Lysoplasmalogenase TMEM86A (TMEM86A), Homo sapiens

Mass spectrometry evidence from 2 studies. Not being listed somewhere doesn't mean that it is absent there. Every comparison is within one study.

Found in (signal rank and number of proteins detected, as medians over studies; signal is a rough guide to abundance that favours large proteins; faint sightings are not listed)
* iPSC-derived macrophages: rank 4300 of 9100 (1 study)

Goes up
* differentiation day 1 (24 h) vs proliferating myoblasts (day -1) — immortalized human KM155C25 skeletal muscle satellite cells — 2-fold (n=3)
* differentiation day 2 (48 h) vs proliferating myoblasts (day -1) — immortalized human KM155C25 skeletal muscle satellite cells — 2.4-fold (n=3)
* differentiation day 3 (72 h) vs proliferating myoblasts (day -1) — immortalized human KM155C25 skeletal muscle satellite cells — 2-fold (n=3)
* differentiation day 4 (96 h) vs proliferating myoblasts (day -1) — immortalized human KM155C25 skeletal muscle satellite cells — 1.8-fold (n=3)